Felis catus MTPN (Myotrophin)

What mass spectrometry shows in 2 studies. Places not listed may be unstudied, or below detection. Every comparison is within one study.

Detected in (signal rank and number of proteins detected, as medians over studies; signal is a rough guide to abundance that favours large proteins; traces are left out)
- connective tissue  no. 620 of 1800 (1 study)
- oocytes  no. 940 of 3200 (1 study)
- skeletal muscle  no. 1000 of 2100 (1 study)